# Homo sapiens PSG4 (Pregnancy-specific beta-1-glycoprotein 4)

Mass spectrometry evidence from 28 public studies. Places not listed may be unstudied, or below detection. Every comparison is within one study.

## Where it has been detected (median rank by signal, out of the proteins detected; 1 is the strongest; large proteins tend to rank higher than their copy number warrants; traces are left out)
  chorionic villi: rank 330 of 1100 (2 studies, 280 to 380)
  amniotic fluid: rank 460 of 1700 (2 studies, 380 to 550)
  placenta: rank 510 of 1600 (3 studies, 330 to 990)
  placental villi (Homo sapiens with Zika virus): rank 730 of 3200 (1 study)
  placental villi: rank 820 of 3200 (1 study)
  organotypic epidermis: rank 3000 of 6700 (1 study)
  placenta barrier model: rank 3300 of 7000 (1 study)
  ARPE-19 cells: rank 5400 of 8300 (1 study)

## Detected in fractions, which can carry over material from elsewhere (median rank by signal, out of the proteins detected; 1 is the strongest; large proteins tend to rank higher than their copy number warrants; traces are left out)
  dental pulp stem cells, culture medium: rank 160 of 2300 (1 study)
  HS-5 cells, culture medium: rank 170 of 1900 (1 study)
  keratinocytes, culture medium: rank 220 of 1400 (2 studies, 140 to 300)
  endometrial stromal cells, culture medium: rank 180 of 620 (1 study)
  mesenchymal stromal cells, extracellular vesicles: rank 360 of 2200 (1 study)
  stem cells from human exfoliated deciduous teeth, culture medium: rank 420 of 2100 (1 study)
  RL95-2 cells, extracellular vesicles: rank 410 of 1400 (1 study)
  WI-26 fibroblasts, culture medium: rank 540 of 2000 (1 study)

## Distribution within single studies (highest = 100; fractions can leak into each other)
  NCI-H1975 cells culture medium 100

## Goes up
  about 31-33 weeks vs about 20 weeks of gestation, in albumin-depleted amniotic fluid from pregnant women: 2.7x (n=7)
  term vs second trimester gestation, in extracellular vesicles isolated from human amniotic fluid: 2.3x (n=6)
  third trimester vs first trimester, unassisted conception, in blood plasma of women with a live birth after infertility: 7.6x (n=4)
  Inflachromene (5 days) vs untreated, in proliferative early-passage human IMR90 lung fibroblasts: 1.7x (n=3)
  late-stage vs early-stage model, in bioprinted 3D vascularized placenta barrier tissue models made from primary human trophoblasts and stroma cells: 4.1x (n=3)
  BAP1 overexpression vs control, in trophoblast organoids derived from human trophoblast stem cells: 1.6x (n=3)
  GRASP55 knockout vs wild type, in secreted proteins in culture medium of human WI-26 fibroblasts: 2.7x (n=4)

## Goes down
  iPSC 201B7 vs parental dermal fibroblasts, in human induced pluripotent stem cells 201B7 vs human dermal fibroblasts HDF1388 in culture: quantified only in Fibroblasts (n=3)
  TGF-β1 (72 h) vs untreated, in culture medium of human kidney PDGFRβ+ mesenchymal cells: 1.3x (n=3)
  LNCaP prostate cancer cells vs benign RWPE-1 cells, both in MEM, in human LNCaP prostate cancer cells vs human RWPE-1 benign prostate epithelial cells: 2.3x (n=3)